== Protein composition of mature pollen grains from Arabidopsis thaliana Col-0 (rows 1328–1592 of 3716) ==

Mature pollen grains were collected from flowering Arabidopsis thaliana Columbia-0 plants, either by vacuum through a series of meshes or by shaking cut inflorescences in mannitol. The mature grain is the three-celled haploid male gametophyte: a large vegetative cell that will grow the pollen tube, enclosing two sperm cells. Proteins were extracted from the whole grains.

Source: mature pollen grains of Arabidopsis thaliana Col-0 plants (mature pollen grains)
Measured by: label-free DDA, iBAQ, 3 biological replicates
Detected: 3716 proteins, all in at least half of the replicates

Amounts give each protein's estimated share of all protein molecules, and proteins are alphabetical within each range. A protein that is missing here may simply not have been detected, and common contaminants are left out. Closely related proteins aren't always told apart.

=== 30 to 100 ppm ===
ADP,ATP carrier protein 2, mitochondrial (AAC2); Acetate/butyrate--CoA ligase AAE7, peroxisomal (AAE7); Acyl carrier protein 1, chloroplastic (ACP1); Acyl-coenzyme A oxidase 3, peroxisomal (ACX3); Similarity to unknown protein (AGAMOUS-like 105); Bifunctional aspartokinase/homoserine dehydrogenase 1, chloroplastic (AKHSDH1); Methylmalonate-semialdehyde dehydrogenase [acylating], mitochondrial (ALDH6B2); Metacaspase-4 (AMC4); Ubiquinol oxidase 1b, mitochondrial (AOX1B); L-ascorbate peroxidase T, chloroplastic (APXT); Anthranilate synthase alpha subunit 2, chloroplastic (ASA2); SKP1-like protein 5 (ASK5); Asparagine synthetase [glutamine-hydrolyzing] 2 (ASN2); Aspartate aminotransferase, mitochondrial (ASP1); Aspartate aminotransferase, cytoplasmic isozyme 1 (ASP2); Aspartate aminotransferase 3, chloroplastic (ASP3); tRNA (guanine-N(7)-)-methyltransferase non-catalytic subunit (At1g03110).
Ubiquitin-like modifier-activating enzyme 5 (At1g05350); Large ribosomal subunit protein uL29m (At1g07830); At1g08580 (At1g08580); Nodulin-related protein 2 (At1g13930); Coiled-coil protein (At1g16210); Pentatricopeptide repeat-containing protein At1g19525 (At1g19525); At1g24240/F3I6_17 (At1g24240); Pentatricopeptide repeat-containing protein At1g26460, mitochondrial (At1g26460); Uncharacterized protein At1g27435/F17L21.30 (At1g27435); Tyrosine--tRNA ligase 2, cytoplasmic (At1g28350); SIT4 phosphatase-associated family protein (At1g30470); Zinc finger/BTB domain protein (At1g33810); Probable nucleoredoxin 1 (At1g60420); Ribosome biogenesis NEP1-like protein (At1g63060); Transmembrane emp24 domain-containing protein p24delta10 (At1g69460); cAMP-regulated phosphoprotein 19-related protein (At1g69510); Endoglucanase 10 (At1g75680).
NADH dehydrogenase [ubiquinone] 1 beta subcomplex subunit 2 (At1g76200); 50S ribosomal protein L27 (At2g16930); AT2G24420 protein (At2g24420); P-loop containing nucleoside triphosphate hydrolases superfamily protein (At2g28600); At2g32600/T26B15.16 (At2g32600); Ubiquitin-associated (UBA) protein (At2g33010); Tyrosine--tRNA ligase 1, cytoplasmic (At2g33840); Protein BCCIP homolog (At2g44510); Small ribosomal subunit protein mS80 (rPPR6) (At3g02650); At3g05070 (At3g05070); RNA-binding (RRM-RBD-RNP motif) domain nuclear transport factor 2 family protein (At3g07250); GDSL esterase/lipase At3g09930 (At3g09930); Small ribosomal subunit protein mS79 (rPPR3b) (At3g13160); AT3g15090/K15M2_24 (At3g15090); At3g17160 (At3g17160); AT3g18240 (At3g18240); AT3G18790 protein (At3g18790).
Dem protein (At3g19240); SIT4 phosphatase-associated family protein (At3g45190); GTP-binding protein At3g49725, chloroplastic (At3g49725); Pyruvate kinase (At3g52990); Ataxin-3 homolog (At3g54130); MATH domain and coiled-coil domain-containing protein At3g58240 (At3g58240); Importin beta-like SAD2 homolog (At3g59020); AT4g00090/F6N15_8 (At4g00090); At4g09200 (At4g09200); P-loop containing nucleoside triphosphate hydrolases superfamily protein (At4g24860); Dihydrolipoyllysine-residue succinyltransferase component of 2-oxoglutarate dehydrogenase complex 2, mitochondrial (At4g26910); DNAJ heat shock family protein (At4g28480); Prolyl carboxypeptidase like protein (At4g36195); AT5g05210/K2A11_8 (At5g05210); NADH dehydrogenase [ubiquinone] iron-sulfur protein 7, mitochondrial (At5g11770); AT5G14540 protein (At5g14540); Isocitrate dehydrogenase [NADP], chloroplastic/mitochondrial (At5g14590).
AT5g20600/F7C8_190 (At5g20600); Signal peptidase complex subunit 3B (At5g27430); At5g30145 (At5g30490); Fcf2 pre-rRNA processing protein (At5g30495); AT5g42220/K5J14_2 (At5g42220); NADH dehydrogenase [ubiquinone] 1 alpha subcomplex subunit 2 (At5g47890); Alpha-taxilin-like protein (At5g50840); Probable quinone oxidoreductase (At5g61510); Signal recognition particle subunit SRP68 (At5g61970); Cell division related protein-like (ATGLSA2); Splicing factor SF3a60 homolog (ATO); ATP synthase subunit gamma, mitochondrial (ATPC); Embryo-specific protein ATS3B (ATS3B); Branched-chain-amino-acid aminotransferase 3, chloroplastic (BCAT3); Ribosome biogenesis protein BRX1 homolog 2 (BRIX1-2); Beta-D-xylosidase 1 (BXL1); Chaperone protein dnaJ 50 (C50).
UDP-N-acetylmuramoyl-L-alanyl-D-glutamate-2, 6-diaminopimelate ligase (C7A10.270); Cyclase-associated protein 1 (CAP1); CBS domain-containing protein CBSCBSPB3 (CBSCBSPB3); T-complex protein 1 subunit zeta 1 (CCT6A); Cell division cycle 5-like protein (CDC5); Clathrin heavy chain 2 (CHC2); Geranylgeranyl diphosphate reductase, chloroplastic (CHLP); ISWI chromatin-remodeling complex ATPase CHR17 (CHR17); NADH dehydrogenase [ubiquinone] 1 beta subcomplex subunit 9 (CIB22); Polyadenylate-binding protein-interacting protein 8 (CID8); Calcium-dependent lipid-binding protein (CLB); Clathrin light chain 2 (CLC2); Protein CLMP1 (CLMP1); Chaperone protein ClpB3, chloroplastic (CLPB3); Probable calcium-binding protein CML20 (CML20); Probable calcium-binding protein CML23 (CML23); Coproporphyrinogen-III oxidase 1, chloroplastic (CPX1).
COP9 signalosome complex subunit 6b (CSN6B); COP9 signalosome complex subunit 7 (CSN7); Protein COP1 SUPPRESSOR 2 (CSU2); Cyclase-like protein 2 (CYCLASE2); Peptidyl-prolyl cis-trans isomerase CYP19-4 (CYP19-4); Delta(24)-sterol reductase (DIM); SART-1 family protein DOT2 (DOT2); Developmentally-regulated G-protein 1 (DRG1/DRG2); Protein DELETION OF SUV3 SUPPRESSOR 1(I) (DSS1(I)); Mitochondrial dicarboxylate/tricarboxylate transporter DTC (DTC); Probable rRNA-processing protein EBP2 homolog (EBP2); EH domain-containing protein 2 (EHD2); Eukaryotic translation initiation factor isoform 4E (EIF(ISO)4E); Eukaryotic translation initiation factor 4B2 (EIF4B2); Arginine--tRNA ligase, chloroplastic/mitochondrial (EMB1027); Elongation factor family protein (EMB2785); At1g53640/F22G10.8 (F22G10.8).
3-phosphoshikimate 1-carboxyvinyltransferase (F27K7.11); F7A19.14 protein (F7A19.14); Fructose-bisphosphate aldolase 1, chloroplastic (FBA1); Putative fasciclin-like arabinogalactan protein 20 (FLA20); ATP-dependent zinc metalloprotease FTSH 2, chloroplastic (FTSH2); ATP-dependent zinc metalloprotease FTSH 4, mitochondrial (FTSH4); Phytochrome-associated serine/threonine-protein phosphatase 1 (FYPP1); UDP-glucuronate 4-epimerase 3 (GAE3); Glyceraldehyde-3-phosphate dehydrogenase GAPCP2, chloroplastic (GAPCP2); Probable galacturonosyltransferase 7 (GAUT7); Ferredoxin-dependent glutamate synthase 2, chloroplastic (GLU2); GrpE protein homolog (grpE); Glutaredoxin-C4 (GRXC4); Delta-aminolevulinic acid dehydratase 1, chloroplastic (HEMB1); DExH-box ATP-dependent RNA helicase DExH10 (HEN2); Adenylylsulfatase HINT1 (HINT1); Heat shock 70 kDa protein 15 (HSP70-15).
Heat shock 70 kDa protein 17 (HSP70-17); Importin subunit alpha-1 (IMPA1); AT3g07170/T1B9_17 (IRP1); Iron-sulfur cluster assembly protein 1 (ISU1/ISU3); Importin subunit beta-1 (KPNB1); Long chain acyl-CoA synthetase 6, peroxisomal (LACS6); Putative defensin-like protein 148 (LCR4); Ferredoxin--NADP reductase, leaf isozyme 2, chloroplastic (LFNR2); Chlorophyll a-b binding protein CP29.1, chloroplastic (LHCB4.1); Chlorophyll a-b binding protein, chloroplastic (LHCB6); Dihydrolipoyllysine-residue acetyltransferase component 4 of pyruvate dehydrogenase complex, chloroplastic (LTA2); Protein mago nashi homolog (MAGO); AT5G64130 protein (MHJ24.11); Enoyl-[acyl-carrier-protein] reductase [NADH], chloroplastic (MOD1); At5g65760 (MPA24.11); Magnesium transporter MRS2-3 (MRS2-3); Superoxide dismutase [Mn] 1, mitochondrial (MSD1).
DNA polymerase V family (MSJ1.26); Peptide methionine sulfoxide reductase A4, chloroplastic (MSR4); Ribosomal protein L18e/L15 superfamily protein (MUB3.19); AT5g57120/MUL3_6 (MUL3.6); Splicing factor, CC1-like protein (MYH9.9); Small ribosomal subunit protein uS11m (NFD3); Glycylpeptide N-tetradecanoyltransferase 1 (NMT1); CCR4-NOT transcription complex subunit 11 (NOT11); NAP1-related protein 2 (NRP2); Nuclear-pore anchor (NUA); Nuclear pore complex protein NUP62 (NUP62); DnaJ protein P58IPK homolog (P58IPK); Proteasome subunit alpha type-6-B (PAA2); Proteasome subunit alpha type-2-A (PAB1); Polyadenylate-binding protein 6 (PAB6); Proteasome subunit alpha type-5-A (PAE1); Purple acid phosphatase 10 (PAP10).
Purple acid phosphatase 17 (PAP17); Serine/threonine-protein phosphatase 5 (PAPP5); Pyruvate decarboxylase 2 (PDC2); Protein disulfide-isomerase 5-4 (PDIL5-4); Peroxidase 34 (PER34); Cytochrome b6-f complex iron-sulfur subunit, chloroplastic (petC); Peroxisomal membrane protein PEX14 (PEX14); ATP-dependent 6-phosphofructokinase 7 (PFK7); Glucose-6-phosphate isomerase 1, chloroplastic (PGI1); Universal stress protein PHOS32 (PHOS32); Aquaporin PIP2-7 (PIP2-7/PIP1-5); Soluble inorganic pyrophosphatase 5 (PPA5); Small ribosomal subunit protein mS86 (rPPR1) (PPR336); Protein pleiotropic regulatory locus 1 (PRL1); Probable histone-arginine methyltransferase 1.3 (PRMT13); U4/U6 small nuclear ribonucleoprotein Prp31 homolog (PRP31); Peroxiredoxin-2E, chloroplastic (PRXIIE).
Photosystem I P700 chlorophyll a apoprotein A2 (psaB); Photosystem I reaction center subunit III, chloroplastic (PSAF); PTI1-like tyrosine-protein kinase 1 (PTI11/PTI13); Plant UBX domain-containing protein 10 (PUX10); Ras-related protein RABB1b (RABB1B); Ras-related protein RABD2c (RABD2C); Ras-related protein RABH1e (RABH1E); At5g21900 (RAD7C); UDP-arabinopyranose mutase 1 (RGP1); DEAD-box ATP-dependent RNA helicase 14 (RH14); DEAD-box ATP-dependent RNA helicase 21 (RH21); DEAD-box ATP-dependent RNA helicase 26 (RH26); DEAD-box ATP-dependent RNA helicase 30 (RH30); DEAD-box ATP-dependent RNA helicase 53, mitochondrial (RH53); Trifunctional UDP-glucose 4,6-dehydratase/UDP-4-keto-6-deoxy-D-glucose 3,5-epimerase/UDP-4-keto-L-rhamnose-reductase RHM1 (RHM1); Ribonuclease 2 (RNS2); U1 small nuclear ribonucleoprotein 70 kDa (RNU1).
Large ribosomal subunit protein uL15c (RPL15); Large ribosomal subunit protein uL2my, C-terminal part (RPL2-C); Large ribosomal subunit protein bL27c (RPL27); Large ribosomal subunit protein uL29w (RPL35D); Large ribosomal subunit protein uL4c (RPL4); Large ribosomal subunit protein uL5c (RPL5); 26S proteasome regulatory subunit RPN13 (RPN13); Dolichyl-diphosphooligosaccharide--protein glycosyltransferase subunit 2 (RPN2); 26S proteasome non-ATPase regulatory subunit 3 homolog B (RPN3B); 26S proteasome non-ATPase regulatory subunit 6 homolog (RPN7); Small ribosomal subunit protein eS10z (RPS10A); Small ribosomal subunit protein uS17c (RPS17); Small ribosomal subunit protein uS3m (RPS3); Ribosomal RNA-processing protein 42 (RRP42); Reticulon-like protein B4 (RTNLB4); Glycine-rich RNA-binding protein RZ1A (RZ1A); Stearoyl-[acyl-carrier-protein] 9-desaturase 1, chloroplastic (S-ACP-DES1).
Serine/arginine-rich splicing factor SC35 (SC35); Serine carboxypeptidase-like 29 (SCPL29); Succinate dehydrogenase [ubiquinone] iron-sulfur subunit 1, mitochondrial (SDH2-1); Exocyst complex component SEC10a (SEC10a); Protein transport protein SEC13 homolog A (SEC13A); Exocyst complex component SEC3A (SEC3A/SEC3B); Exocyst complex component SEC6 (SEC6); Exocyst complex component SEC8 (SEC8); S-formylglutathione hydrolase (SFGH); SNW/SKI-interacting protein (SKIP); At1g55570/T5A14_1 (SKS12); Probable sucrose-phosphatase 2 (SPP2); Transcription elongation factor SPT6 homolog (SPT6); Serine/threonine-protein kinase SRK2A (SRK2A/SRK2B); Protein STRICTOSIDINE SYNTHASE-LIKE 3 (SSL3); FACT complex subunit SSRP1 (SSRP1); SEC12-like protein 2 (STL2P).
Dolichyl-diphosphooligosaccharide--protein glycosyltransferase subunit STT3B (STT3B); Sucrose synthase 1 (SUS1); Synaptotagmin-1 (SYT1); Tetratricopeptide repeat (TPR)-like superfamily protein (T32B20.g); Protein TIC 40, chloroplastic (TIC40); Probable mitochondrial import inner membrane translocase subunit TIM21 (TIM21); Mitochondrial import inner membrane translocase subunit TIM44-2 (TIM44-2); Transmembrane 9 superfamily member 6 (TMN6); Translocase of chloroplast 159, chloroplastic (TOC159); Translocase of chloroplast 34, chloroplastic (TOC34); Mitochondrial import receptor subunit TOM40-1 (TOM40-1); Protein TOPLESS (TPL); Probable alpha,alpha-trehalose-phosphate synthase [UDP-forming] 7 (TPS7); S-adenosyl-L-methionine-dependent methyltransferases superfamily protein (TRM4B); U1 small nuclear ribonucleoprotein A (U1A); Ubiquitin-conjugating enzyme E2 7 (UBC7/UBC13); Ubiquitin carboxyl-terminal hydrolase 10 (UBP10/UBP9).
Ubiquitin C-terminal hydrolase 12 (UBP12); Ubiquitin carboxyl-terminal hydrolase 3 (UCH3); UDP-glucose 6-dehydrogenase 4 (UGD4); Bifunctional UDP-glucose 4-epimerase and UDP-xylose 4-epimerase 1 (UGE1); Uridine/cytidine kinase UKL1, chloroplastic (UKL1); Varicose-related protein (VCR); V-type proton ATPase subunit d2 (VHA-d2); 2-methyl-6-phytyl-1,4-hydroquinone methyltransferase, chloroplastic (VTE3); Single-stranded DNA-binding protein WHY2, mitochondrial (WHY2); ATP synthase protein YMF19 (YMF19).